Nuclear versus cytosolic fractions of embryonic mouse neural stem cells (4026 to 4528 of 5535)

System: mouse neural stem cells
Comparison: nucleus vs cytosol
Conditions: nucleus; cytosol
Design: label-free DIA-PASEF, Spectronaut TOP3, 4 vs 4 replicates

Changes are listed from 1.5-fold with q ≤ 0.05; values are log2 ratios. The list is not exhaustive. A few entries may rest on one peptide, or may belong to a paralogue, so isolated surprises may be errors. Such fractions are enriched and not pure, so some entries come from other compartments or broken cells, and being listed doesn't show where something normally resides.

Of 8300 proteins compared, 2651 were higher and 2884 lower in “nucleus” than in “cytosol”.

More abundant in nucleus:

| gene name | log2 ratio | same direction in | q |
| --- | --- | --- | --- |
| Dap3 | +1.2 | 4/4 | 0.006 |
| Pot1 | +1.2 | 4/4 | 0.01 |
| Rmdn3 | +1.2 | 4/4 | 0.01 |
| Dcakd | +1.2 | 4/4 | 0.003 |
| Cnnm4 | +1.2 | 4/4 | 0.008 |
| Erh | +1.2 | 4/4 | 0.001 |
| Cadm2 | +1.2 | 4/4 | 0.01 |
| Slc25a17 | +1.2 | 4/4 | 0.0006 |
| Gpam | +1.2 | 4/4 | 0.003 |
| Poglut3 | +1.2 | 4/4 | 0.01 |
| Adgre5 | +1.2 | 3/3 | 0.009 |
| Bmp2k | +1.2 | 4/4 | 0.001 |
| Col6a2 | +1.2 | 4/4 | 0.03 |
| Myadm | +1.1 | 4/4 | 0.04 |
| Hif1a | +1.1 | 4/4 | 0.02 |
| Aifm1 | +1.1 | 4/4 | 0.008 |
| Cd63 | +1.1 | 4/4 | 0.006 |
| Elmod2 | +1.1 | 3/3 | 0.007 |
| Tmem35a | +1.1 | 4/4 | 0.008 |
| Palm | +1.1 | 4/4 | 0.0004 |
| Fnbp4 | +1.1 | 4/4 | 0.0004 |
| Enkd1 | +1.1 | 4/4 | 0.002 |
| Slc29a1 | +1.1 | 4/4 | 0.002 |
| Yes1 | +1.1 | 4/4 | 0.001 |
| Ano6 | +1.1 | 4/4 | 0.002 |
| Mpzl1 | +1.1 | 4/4 | 0.002 |
| Cdkal1 | +1.1 | 4/4 | 0.002 |
| Ippk | +1.1 | 3/3 | 0.02 |
| Uqcc2 | +1.1 | 4/4 | 0.006 |
| Agpat4 | +1.1 | 4/4 | 0.009 |
| Poglut2 | +1.1 | 4/4 | 0.001 |
| Mgst1 | +1.1 | 3/3 | 0.007 |
| Chrac1 | +1.1 | 4/4 | 0.02 |
| Nrxn1 | +1.1 | 3/3 | 0.02 |
| Hsd17b7 | +1.1 | 3/3 | 0.03 |
| Slc30a6 | +1.1 | 4/4 | 0.02 |
| Rps19bp1 | +1.1 | 4/4 | 0.004 |
| Heph | +1.1 | 3/3 | 0.01 |
| Ppm1d | +1.1 | 4/4 | 0.007 |
| Gtpbp10 | +1.1 | 4/4 | 0.03 |
| Tmub1 | +1.1 | 4/4 | 0.007 |
| Naga | +1.1 | 4/4 | 0.0003 |
| Prpf3 | +1.1 | 4/4 | 0.0004 |
| Ssrp1 | +1.1 | 4/4 | 0.003 |
| Myo1c | +1.1 | 4/4 | 0.0002 |
| Golga2 | +1.1 | 4/4 | 5e-05 |
| Ccnc | +1.1 | 4/4 | 0.01 |
| Syt7 | +1.1 | 4/4 | 0.001 |
| Ptk7 | +1.1 | 4/4 | 0.0005 |
| Wdr83 | +1.1 | 4/4 | 0.001 |
| Armc10 | +1.1 | 4/4 | 0.003 |
| Cdk8 | +1.1 | 4/4 | 0.003 |
| Col2a1 | +1.1 | 4/4 | 0.002 |
| Pmf1 | +1.1 | 4/4 | 0.0006 |
| Tigd2 | +1.1 | 4/4 | 0.01 |
| Scfd2 | +1.1 | 4/4 | 0.003 |
| Bet1 | +1.1 | 4/4 | 0.002 |
| Ash1l | +1.1 | 4/4 | 0.003 |
| Atad1 | +1.1 | 4/4 | 0.009 |
| B9d1 | +1.1 | 4/4 | 0.004 |
| Ablim1 | +1.1 | 4/4 | 0.006 |
| Snx9 | +1.1 | 4/4 | 0.0004 |
| Meis2 | +1.1 | 4/4 | 0.0007 |
| Ndufb3 | +1.1 | 4/4 | 0.02 |
| Q91WE4 | +1.1 | 4/4 | 0.002 |
| Lrp12 | +1.1 | 3/3 | 0.02 |
| Cyb5a | +1.1 | 4/4 | 0.01 |
| Dnajc19 | +1.1 | 4/4 | 0.003 |
| Ei24 | +1.1 | 4/4 | 0.0008 |
| Usp39 | +1.1 | 4/4 | 0.0008 |
| Pigt | +1.1 | 4/4 | 0.004 |
| Ints9 | +1.1 | 4/4 | 0.0002 |
| Gna12 | +1.1 | 4/4 | 0.001 |
| Spty2d1 | +1.1 | 4/4 | 0.001 |
| Tmem126a | +1.1 | 4/4 | 0.0006 |
| Jup | +1.1 | 4/4 | 0.007 |
| Rab22a | +1.1 | 4/4 | 0.0007 |
| Cdc20 | +1.1 | 4/4 | 0.0005 |
| Supt20h | +1.1 | 4/4 | 0.001 |
| Uqcr10 | +1.1 | 4/4 | 0.01 |
| Nrif2 | +1.1 | 3/3 | 0.03 |
| Cav1 | +1.1 | 4/4 | 0.01 |
| Atp7a | +1.1 | 4/4 | 0.004 |
| Mettl17 | +1.1 | 4/4 | 0.02 |
| Agpat5 | +1.1 | 4/4 | 0.008 |
| Phldb2 | +1.1 | 4/4 | 0.0002 |
| Pias4 | +1.1 | 4/4 | 0.003 |
| Tdrkh | +1.1 | 4/4 | 0.002 |
| Slc1a4 | +1.1 | 4/4 | 0.0007 |
| D17h6s53e | +1.1 | 4/4 | 0.0004 |
| Pxylp1 | +1.1 | 3/3 | 0.01 |
| Mrpl14 | +1.1 | 4/4 | 0.007 |
| Las1l | +1.1 | 4/4 | 0.002 |
| Twsg1 | +1.1 | 4/4 | 0.008 |
| Tgfb2 | +1.1 | 4/4 | 0.005 |
| Zfp64 | +1.1 | 4/4 | 0.008 |
| Dag1 | +1.1 | 4/4 | 0.0005 |
| Igsf8 | +1.1 | 4/4 | 0.003 |
| Sema5a | +1.1 | 4/4 | 0.01 |
| Birc5 | +1.1 | 4/4 | 0.01 |
| mt-Nd2 | +1.1 | 4/4 | 0.02 |
| Pde7a | +1.1 | 2/2 | 0.01 |
| Arap3 | +1.1 | 3/3 | 0.02 |
| Twnk | +1.1 | 4/4 | 0.005 |
| Add3 | +1.1 | 4/4 | 0.0005 |
| Txndc5 | +1.1 | 4/4 | 0.005 |
| Man1a2 | +1.1 | 4/4 | 0.002 |
| Znrf1 | +1.1 | 3/3 | 0.01 |
| Fzd9 | +1.1 | 3/3 | 0.05 |
| Cavin1 | +1.1 | 4/4 | 0.006 |
| Neo1 | +1.1 | 4/4 | 0.0003 |
| Cox7a2 | +1.1 | 4/4 | 0.03 |
| Txnl4a | +1.1 | 4/4 | 0.005 |
| Nme6 | +1.1 | 4/4 | 0.004 |
| Ntrk3 | +1.1 | 4/4 | 0.0001 |
| Ino80b | +1.1 | 4/4 | 0.0003 |
| Spred1 | +1.1 | 4/4 | 0.03 |
| Cbr4 | +1.1 | 4/4 | 0.001 |
| Rbm42 | +1.1 | 4/4 | 0.0003 |
| Slc30a5 | +1.1 | 4/4 | 0.02 |
| Fv1 | +1.1 | 4/4 | 0.004 |
| Rbm27 | +1.1 | 4/4 | 0.0005 |
| Ttbk2 | +1.1 | 4/4 | 0.03 |
| Rnasel | +1.1 | 2/2 | 0.005 |
| Mpc2 | +1.1 | 4/4 | 0.002 |
| Chchd7 | +1.1 | 4/4 | 0.02 |
| Apoo | +1.1 | 4/4 | 0.007 |
| Zc3h18 | +1.1 | 4/4 | 0.001 |
| Galnt1 | +1.1 | 4/4 | 0.01 |
| Dmrta1 | +1.1 | 4/4 | 0.0005 |
| Gpat4 | +1.1 | 4/4 | 0.001 |
| Ice2 | +1.1 | 4/4 | 0.0004 |
| Timm8a1 | +1.1 | 4/4 | 0.004 |
| Sft2d3 | +1.1 | 3/3 | 0.007 |
| Rexo4 | +1.1 | 4/4 | 0.006 |
| Pole | +1.1 | 4/4 | 0.0004 |
| Nfya | +1.1 | 4/4 | 0.0008 |
| Aff4 | +1.1 | 4/4 | 0.0007 |
| Reep1 | +1.1 | 4/4 | 0.0008 |
| Rbm12b2 | +1.1 | 4/4 | 0.002 |
| Slc30a7 | +1.1 | 3/3 | 0.003 |
| Gosr2 | +1.1 | 4/4 | 0.004 |
| Odr4 | +1.1 | 4/4 | 0.005 |
| Sdc4 | +1.1 | 4/4 | 0.01 |
| Sorbs2 | +1.1 | 4/4 | 0.0006 |
| Atp1a2 | +1.1 | 4/4 | 0.01 |
| Itm2c | +1.1 | 4/4 | 0.02 |
| Golga7 | +1.1 | 4/4 | 0.0007 |
| Klhl17 | +1.1 | 4/4 | 0.01 |
| Pcbp4 | +1.1 | 4/4 | 0.0002 |
| Cnih1 | +1.1 | 4/4 | 0.01 |
| Faf2 | +1.1 | 4/4 | 0.0004 |
| Cox7c | +1.1 | 4/4 | 0.03 |
| Golm2 | +1.1 | 4/4 | 0.002 |
| Znf569 | +1.1 | 4/4 | 0.005 |
| Cracd | +1.0 | 4/4 | 0.0004 |
| Dpy30 | +1.0 | 4/4 | 0.001 |
| Coq3 | +1.0 | 4/4 | 0.008 |
| Cpd | +1.0 | 4/4 | 0.003 |
| Rab12 | +1.0 | 4/4 | 0.0007 |
| Znf445 | +1.0 | 4/4 | 0.01 |
| Akap8 | +1.0 | 4/4 | 0.0003 |
| Robo2 | +1.0 | 4/4 | 0.004 |
| Esyt2 | +1.0 | 4/4 | 0.004 |
| Slc25a10 | +1.0 | 4/4 | 0.004 |
| Exosc5 | +1.0 | 4/4 | 0.001 |
| Slc2a3 | +1.0 | 4/4 | 0.009 |
| Ralb | +1.0 | 4/4 | 0.005 |
| Tet3 | +1.0 | 4/4 | 0.0004 |
| Mettl15 | +1.0 | 4/4 | 0.002 |
| Ndufs3 | +1.0 | 4/4 | 0.02 |
| Plxna2 | +1.0 | 4/4 | 0.001 |
| Emsy | +1.0 | 4/4 | 0.005 |
| Mrpl17 | +1.0 | 4/4 | 0.003 |
| Taf5l | +1.0 | 4/4 | 0.0008 |
| Msantd2 | +1.0 | 4/4 | 0.0005 |
| Shisa2 | +1.0 | 4/4 | 0.02 |
| Golim4 | +1.0 | 4/4 | 0.01 |
| Snrnp48 | +1.0 | 4/4 | 0.001 |
| Rell1 | +1.0 | 4/4 | 0.01 |
| Enox2 | +1.0 | 4/4 | 0.005 |
| Brwd1 | +1.0 | 4/4 | 0.002 |
| Chchd1 | +1.0 | 4/4 | 0.009 |
| Lipt1 | +1.0 | 4/4 | 0.004 |
| Ror2 | +1.0 | 4/4 | 0.002 |
| Rgma | +1.0 | 4/4 | 0.004 |
| Ergic3 | +1.0 | 4/4 | 0.005 |
| Mff | +1.0 | 4/4 | 0.04 |
| Ndufa13 | +1.0 | 4/4 | 0.04 |
| Lum | +1.0 | 4/4 | 0.005 |
| Thra | +1.0 | 4/4 | 0.002 |
| Hsd17b8 | +1.0 | 4/4 | 0.003 |
| Capn5 | +1.0 | 4/4 | 0.006 |
| Elavl3 | +1.0 | 4/4 | 0.0009 |
| Golga5 | +1.0 | 4/4 | 0.003 |
| Epha5 | +1.0 | 4/4 | 0.001 |
| Fgfr2 | +1.0 | 4/4 | 0.002 |
| Sgo2a | +1.0 | 4/4 | 0.006 |
| Sdc3 | +1.0 | 4/4 | 0.01 |
| Epb41l2 | +1.0 | 4/4 | 0.002 |
| Clcn4 | +1.0 | 3/3 | 0.03 |
| Ndufa4 | +1.0 | 4/4 | 0.02 |
| Max | +1.0 | 4/4 | 0.003 |
| Snrk | +1.0 | 3/3 | 0.01 |
| Scfd1 | +1.0 | 4/4 | 0.001 |
| Sdc1 | +1.0 | 4/4 | 0.0009 |
| Stx8 | +1.0 | 4/4 | 0.0008 |
| Lpgat1 | +1.0 | 4/4 | 0.01 |
| Mtco1 | +1.0 | 4/4 | 0.01 |
| Cyb5r1 | +1.0 | 3/3 | 0.01 |
| Ttk | +1.0 | 4/4 | 0.001 |
| Dlg3 | +1.0 | 4/4 | 0.01 |
| Yju2 | +1.0 | 4/4 | 0.002 |
| Auh | +1.0 | 4/4 | 0.005 |
| Csnk1g2 | +1.0 | 4/4 | 0.01 |
| Znf691 | +1.0 | 4/4 | 0.01 |
| Fam241b | +1.0 | 4/4 | 0.007 |
| Tomm22 | +1.0 | 4/4 | 0.03 |
| Sde2 | +1.0 | 4/4 | 0.008 |
| Znf579 | +1.0 | 4/4 | 0.01 |
| Tnfrsf19 | +1.0 | 3/3 | 0.01 |
| Bud13 | +1.0 | 4/4 | 0.001 |
| Pomt2 | +1.0 | 3/3 | 0.05 |
| Fzd7 | +1.0 | 2/2 | 0.03 |
| Tyro3 | +1.0 | 4/4 | 0.03 |
| Agpat3 | +1.0 | 3/3 | 0.01 |
| Riox1 | +1.0 | 4/4 | 0.04 |
| Atxn1l | +1.0 | 4/4 | 0.005 |
| Abcg2 | +1.0 | 4/4 | 0.002 |
| Prdm11 | +1.0 | 4/4 | 0.001 |
| Meis1 | +1.0 | 4/4 | 0.006 |
| Map9 | +1.0 | 4/4 | 0.02 |
| Rpusd3 | +1.0 | 4/4 | 0.01 |
| Sema7a | +1.0 | 4/4 | 0.02 |
| Vcam1 | +1.0 | 4/4 | 0.001 |
| Ttyh1 | +1.0 | 4/4 | 0.003 |
| Mterf4 | +1.0 | 4/4 | 0.007 |
| Rbm8a | +1.0 | 4/4 | 0.004 |
| Lima1 | +1.0 | 4/4 | 0.001 |
| Cct2 | +1.0 | 4/4 | 0.001 |
| Aldh3a2 | +1.0 | 4/4 | 0.02 |
| Ash2l | +1.0 | 4/4 | 0.0003 |
| Spg7 | +1.0 | 4/4 | 0.04 |
| Gng2 | +1.0 | 4/4 | 0.0009 |
| Yju2b | +1.0 | 4/4 | 0.006 |
| Atp1a3 | +1.0 | 4/4 | 0.008 |
| Scyl2 | +1.0 | 4/4 | 0.006 |
| Txnip | +1.0 | 4/4 | 0.0004 |
| Tia1 | +1.0 | 4/4 | 0.001 |
| Dnajc15 | +1.0 | 4/4 | 0.01 |
| Zcrb1 | +1.0 | 4/4 | 0.004 |

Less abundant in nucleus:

| gene | log2 ratio | same direction in | q |
| --- | --- | --- | --- |
| Kifbp | -1.4 | 4/4 | 6e-05 |
| Mcm6 | -1.4 | 4/4 | 0.0003 |
| Gpcpd1 | -1.4 | 2/2 | 0.002 |
| Klhl1 | -1.4 | 4/4 | 0.004 |
| Dxo | -1.4 | 4/4 | 0.0003 |
| Capzb | -1.4 | 4/4 | 4e-05 |
| Eif1b | -1.4 | 4/4 | 0.001 |
| Eml1 | -1.4 | 4/4 | 0.005 |
| Ireb2 | -1.4 | 4/4 | 0.002 |
| Stk26 | -1.4 | 4/4 | 0.0004 |
| Hbs1l | -1.4 | 4/4 | 7e-05 |
| Shq1 | -1.4 | 3/3 | 0.0008 |
| Vat1 | -1.4 | 4/4 | 0.005 |
| Trappc1 | -1.4 | 4/4 | 0.0003 |
| Slc38a7 | -1.4 | 3/3 | 0.001 |
| Ndn | -1.4 | 4/4 | 6e-05 |
| Trim56 | -1.4 | 4/4 | 0.0002 |
| Ddx55 | -1.4 | 4/4 | 7e-05 |
| Ppp1r13l | -1.4 | 4/4 | 0.0009 |
| Edc4 | -1.4 | 4/4 | 2e-05 |
| Tom1 | -1.4 | 4/4 | 6e-05 |
| Vhl | -1.4 | 4/4 | 0.0004 |
| Rnaseh2b | -1.4 | 4/4 | 2e-05 |
| Igfbp2 | -1.4 | 3/3 | 0.002 |
| Ubap2 | -1.4 | 4/4 | 4e-05 |
| Stau1 | -1.4 | 4/4 | 0.0001 |
| Ythdc2 | -1.4 | 4/4 | 4e-05 |
| Eif6 | -1.4 | 4/4 | 7e-05 |
| Alms1 | -1.4 | 4/4 | 0.001 |
| Wnk1 | -1.4 | 4/4 | 8e-05 |
| Nfkb1 | -1.4 | 4/4 | 0.0001 |
| Cep70 | -1.4 | 2/2 | 0.002 |
| Chmp4b | -1.4 | 4/4 | 0.0005 |
| Nle1 | -1.4 | 4/4 | 0.0001 |
| Bcar1 | -1.4 | 4/4 | 0.0006 |
| Bag1 | -1.4 | 4/4 | 0.0001 |
| Nav1 | -1.4 | 4/4 | 5e-05 |
| Chmp5 | -1.4 | 4/4 | 0.0009 |
| Kpna1 | -1.3 | 4/4 | 0.001 |
| Cttn | -1.3 | 4/4 | 0.0006 |
| Wipi1 | -1.3 | 3/3 | 0.003 |
| Camkk2 | -1.3 | 3/3 | 0.003 |
| Cnn3 | -1.3 | 4/4 | 8e-05 |
| Ankrd49 | -1.3 | 2/2 | 0.006 |
| Dip2a | -1.3 | 4/4 | 0.0002 |
| Bcr | -1.3 | 4/4 | 5e-05 |
| Nisch | -1.3 | 4/4 | 2e-05 |
| Rps19 | -1.3 | 4/4 | 0.0001 |
| Dlg4 | -1.3 | 4/4 | 0.0002 |
| Q3UE31 | -1.3 | 4/4 | 0.0003 |
| Palld | -1.3 | 4/4 | 0.0001 |
| Akap13 | -1.3 | 4/4 | 0.0001 |
| Rplp1 | -1.3 | 4/4 | 0.001 |
| Ccdc186 | -1.3 | 3/3 | 0.0004 |
| Prmt9 | -1.3 | 3/3 | 0.02 |
| Atg2b | -1.3 | 4/4 | 0.0008 |
| Lxn | -1.3 | 3/3 | 0.002 |
| Wdtc1 | -1.3 | 4/4 | 9e-05 |
| Pwp1 | -1.3 | 4/4 | 0.0007 |
| Rps5 | -1.3 | 4/4 | 7e-05 |
| Dync1li1 | -1.3 | 4/4 | 0.0002 |
| Stam2 | -1.3 | 4/4 | 0.0006 |
| Srsf2 | -1.3 | 4/4 | 0.003 |
| Trim3 | -1.3 | 4/4 | 0.0002 |
| Mrps11 | -1.3 | 4/4 | 0.02 |
| Fkbp3 | -1.3 | 4/4 | 0.0001 |
| Afdn | -1.3 | 4/4 | 0.0004 |
| Sv2b | -1.3 | 3/3 | 0.009 |
| Dennd6a | -1.3 | 4/4 | 4e-05 |
| Ap3d1 | -1.3 | 4/4 | 0.0001 |
| Btrc | -1.3 | 4/4 | 0.03 |
| Ibtk | -1.3 | 4/4 | 0.0003 |
| Rps27 | -1.3 | 4/4 | 0.0001 |
| Skp1 | -1.3 | 4/4 | 0.0001 |
| Smyd4 | -1.3 | 4/4 | 0.002 |
| Msra | -1.3 | 4/4 | 0.0002 |
| Arhgdib | -1.3 | 3/3 | 0.001 |
| Fam193a | -1.3 | 4/4 | 0.0003 |
| Atg12 | -1.3 | 3/3 | 0.001 |
| Snx27 | -1.3 | 4/4 | 0.0003 |
| Myo1d | -1.3 | 3/3 | 0.001 |
| Samd4a | -1.3 | 3/3 | 0.02 |
| Msh2 | -1.3 | 4/4 | 5e-05 |
| Ythdf1 | -1.3 | 4/4 | 0.0005 |
| Prkab2 | -1.3 | 3/3 | 0.002 |
| Rnf216 | -1.3 | 4/4 | 0.002 |
| Vps28 | -1.3 | 4/4 | 5e-05 |
| Gpatch2 | -1.3 | 4/4 | 0.0006 |
| Gkap1 | -1.3 | 4/4 | 0.0003 |
| Irs1 | -1.3 | 4/4 | 3e-05 |
| Clstn1 | -1.3 | 4/4 | 0.0007 |
| Smyd3 | -1.3 | 4/4 | 0.0009 |
| Lsm14b | -1.3 | 4/4 | 2e-05 |
| Capg | -1.3 | 2/2 | 0.002 |
| Tbc1d9b | -1.3 | 3/3 | 0.001 |
| Ciao2a | -1.3 | 4/4 | 0.0008 |
| Trim36 | -1.3 | 3/3 | 0.006 |
| Mtmr9 | -1.3 | 4/4 | 0.003 |
| Thg1l | -1.3 | 4/4 | 0.008 |
| Cutc | -1.3 | 4/4 | 0.002 |
| Naa35 | -1.3 | 4/4 | 7e-05 |
| Myl12b | -1.3 | 4/4 | 0.0003 |
| Mrpl42 | -1.3 | 3/3 | 0.01 |
| Ift25 | -1.3 | 4/4 | 0.0009 |
| Snx17 | -1.3 | 4/4 | 0.002 |
| Gapvd1 | -1.3 | 4/4 | 7e-05 |
| Rpl37 | -1.3 | 4/4 | 0.0002 |
| Mrtfa | -1.3 | 4/4 | 0.0001 |
| Sorbs3 | -1.3 | 4/4 | 0.0004 |
| Vps16 | -1.3 | 4/4 | 7e-05 |
| Fam114a2 | -1.3 | 4/4 | 0.0003 |
| Zcchc4 | -1.3 | 4/4 | 0.001 |
| Nes | -1.3 | 4/4 | 0.0002 |
| Ube2w | -1.3 | 3/3 | 0.007 |
| Nsun6 | -1.3 | 4/4 | 0.002 |
| Dzip3 | -1.3 | 4/4 | 0.0003 |
| Skp2 | -1.3 | 4/4 | 0.0001 |
| Mindy1 | -1.3 | 4/4 | 0.0008 |
| Washc3 | -1.3 | 3/3 | 0.0003 |
| Sclt1 | -1.3 | 4/4 | 0.0009 |
| Fam98a | -1.3 | 4/4 | 0.0001 |
| Wdr91 | -1.3 | 4/4 | 0.0008 |
| Pcdh8 | -1.3 | 2/2 | 0.05 |
| Rtf1 | -1.3 | 4/4 | 0.0001 |
| Nprl2 | -1.3 | 2/2 | 0.02 |
| Spag5 | -1.3 | 4/4 | 0.001 |
| Gcfc2 | -1.3 | 4/4 | 0.0003 |
| Ehd1 | -1.3 | 4/4 | 0.0001 |
| Cdr2l | -1.3 | 4/4 | 0.001 |
| Plcl2 | -1.3 | 4/4 | 0.006 |
| Mon1b | -1.3 | 4/4 | 0.002 |
| Gna11 | -1.3 | 4/4 | 0.0001 |
| Patl1 | -1.3 | 4/4 | 0.0001 |
| Sv2a | -1.3 | 3/3 | 0.002 |
| Cmtr1 | -1.3 | 4/4 | 4e-05 |
| Ifrd1 | -1.3 | 4/4 | 0.0005 |
| Pabpc1 | -1.3 | 4/4 | 0.0001 |
| Tbc1d4 | -1.3 | 4/4 | 0.0005 |
| Ggct | -1.2 | 2/2 | 0.002 |
| Ranbp6 | -1.2 | 4/4 | 0.0007 |
| Farsb | -1.2 | 4/4 | 0.0006 |
| Wdr53 | -1.2 | 4/4 | 0.003 |
| Inppl1 | -1.2 | 4/4 | 0.0001 |
| Larp4b | -1.2 | 4/4 | 0.0002 |
| Pik3r1 | -1.2 | 3/3 | 0.002 |
| Fbxo30 | -1.2 | 4/4 | 0.006 |
| Rhbdd1 | -1.2 | 4/4 | 0.01 |
| Cast | -1.2 | 4/4 | 0.003 |
| Adgrv1 | -1.2 | 3/3 | 0.03 |
| Gpx4 | -1.2 | 4/4 | 0.0001 |
| Wwc1 | -1.2 | 4/4 | 0.002 |
| Ubap2l | -1.2 | 4/4 | 0.0004 |
| Ttll1 | -1.2 | 4/4 | 0.0008 |
| Eapp | -1.2 | 4/4 | 0.0004 |
| Rbis | -1.2 | 4/4 | 0.0004 |
| Ap3s2 | -1.2 | 2/2 | 0.002 |
| Eif4g1 | -1.2 | 4/4 | 7e-05 |
| Ube2i | -1.2 | 4/4 | 8e-05 |
| Tbck | -1.2 | 4/4 | 0.001 |
| Xpot | -1.2 | 4/4 | 0.006 |
| Relch | -1.2 | 4/4 | 0.0008 |
| Gtf2e2 | -1.2 | 4/4 | 4e-05 |
| Traf3 | -1.2 | 4/4 | 0.0006 |
| Sirt2 | -1.2 | 4/4 | 0.0002 |
| Kctd15 | -1.2 | 4/4 | 0.0002 |
| Atg2a | -1.2 | 2/2 | 0.005 |
| Rab3ip | -1.2 | 4/4 | 0.0001 |
| Snx8 | -1.2 | 4/4 | 0.004 |
| Mapk8ip3 | -1.2 | 4/4 | 6e-05 |
| Ube2l6 | -1.2 | 2/2 | 0.03 |
| Ttc9c | -1.2 | 4/4 | 0.008 |
| Kif1a | -1.2 | 4/4 | 0.0007 |
| Keap1 | -1.2 | 4/4 | 0.0005 |
| Draxin | -1.2 | 4/4 | 0.003 |
| Pdlim5 | -1.2 | 4/4 | 0.001 |
| Q9CYI0 | -1.2 | 4/4 | 0.0002 |
| Cnot4 | -1.2 | 4/4 | 0.0006 |
| Ccp110 | -1.2 | 3/3 | 0.001 |
| Lrch3 | -1.2 | 4/4 | 0.0003 |
| Ap4m1 | -1.2 | 2/2 | 0.008 |
| Cry2 | -1.2 | 4/4 | 0.0005 |
| Arf4 | -1.2 | 4/4 | 0.0005 |
| Vill | -1.2 | 3/3 | 0.001 |
| Pdcl | -1.2 | 4/4 | 0.001 |
| Mier3 | -1.2 | 4/4 | 0.001 |
| Osbp | -1.2 | 4/4 | 0.0005 |
| Mthfr | -1.2 | 2/2 | 0.004 |
| Plekhf2 | -1.2 | 3/3 | 0.004 |
| Pelo | -1.2 | 4/4 | 0.0003 |
| Stk4 | -1.2 | 4/4 | 0.0004 |
| Hk2 | -1.2 | 4/4 | 0.0006 |
| Atrip | -1.2 | 3/3 | 0.001 |
| Usp16 | -1.2 | 4/4 | 0.001 |
| Fermt2 | -1.2 | 4/4 | 0.0005 |
| Cdan1 | -1.2 | 4/4 | 0.004 |
| Prkaa1 | -1.2 | 4/4 | 0.0003 |
| Ppp1r37 | -1.2 | 2/2 | 0.005 |
| Katnb1 | -1.2 | 4/4 | 0.0002 |
| Unc13b | -1.2 | 4/4 | 0.004 |
| Nsun2 | -1.2 | 4/4 | 0.0001 |
| Bag4 | -1.2 | 4/4 | 0.003 |
| Smg5 | -1.2 | 4/4 | 0.002 |
| Trim37 | -1.2 | 4/4 | 0.008 |
| Grip1 | -1.2 | 4/4 | 0.0003 |
| Pdpk1 | -1.2 | 4/4 | 0.0002 |
| Tbc1d1 | -1.2 | 4/4 | 0.003 |
| Dst | -1.2 | 4/4 | 0.002 |
| Mcm2 | -1.2 | 4/4 | 0.0008 |
| Uvrag | -1.2 | 2/2 | 0.01 |
| Hspa1l | -1.2 | 4/4 | 0.0002 |
| Cr1l | -1.2 | 3/3 | 0.05 |
| Mapre2 | -1.2 | 4/4 | 0.0008 |
| Mcm4 | -1.2 | 4/4 | 0.001 |
| Fuz | -1.2 | 2/2 | 0.01 |
| Pkn1 | -1.2 | 4/4 | 0.0003 |
| Ppp6r2 | -1.2 | 3/3 | 0.003 |
| Paat | -1.2 | 4/4 | 0.0003 |
| Evi5 | -1.2 | 3/3 | 0.001 |
| Iqgap2 | -1.2 | 4/4 | 0.0002 |
| Odc1 | -1.2 | 3/3 | 0.002 |
| Nufip1 | -1.2 | 4/4 | 0.0007 |
| Fez2 | -1.2 | 4/4 | 0.0005 |
| Gemin7 | -1.2 | 4/4 | 0.0007 |
| Fxr1 | -1.2 | 4/4 | 0.0001 |
| Zgpat | -1.2 | 4/4 | 0.0006 |
| Fignl1 | -1.2 | 4/4 | 0.001 |
| Accs | -1.2 | 2/2 | 0.02 |
| Apc2 | -1.2 | 4/4 | 0.0009 |
| Mix23 | -1.2 | 4/4 | 0.02 |
| Dync2i2 | -1.2 | 4/4 | 0.001 |
| Tjap1 | -1.2 | 4/4 | 0.0005 |
| Eif2ak2 | -1.2 | 4/4 | 0.001 |
| Wdr41 | -1.2 | 4/4 | 0.0008 |
| Actn1 | -1.2 | 4/4 | 0.0002 |
| Dtd1 | -1.2 | 4/4 | 0.0004 |
| Ppp2r2b | -1.2 | 4/4 | 0.005 |
| Wipi2 | -1.2 | 4/4 | 0.001 |
| Actr3b | -1.2 | 4/4 | 0.0009 |
| Inpp5b | -1.2 | 4/4 | 0.006 |
| Ncs1 | -1.2 | 4/4 | 0.0003 |
| Cnot8 | -1.2 | 4/4 | 0.0003 |
| Fgf13 | -1.2 | 3/3 | 0.05 |
| Ddx1 | -1.2 | 4/4 | 5e-05 |
| Phf21b | -1.2 | 4/4 | 0.04 |
| Dcun1d2 | -1.2 | 4/4 | 0.003 |
| Rngtt | -1.2 | 4/4 | 0.0002 |
| Ngly1 | -1.2 | 4/4 | 0.005 |
| Cdkn2aip | -1.2 | 4/4 | 0.0003 |
| Prex1 | -1.2 | 4/4 | 0.0003 |
| Ascc2 | -1.2 | 4/4 | 0.0004 |
| Cd81 | -1.2 | 4/4 | 0.002 |
| Gtf2a2 | -1.2 | 4/4 | 0.003 |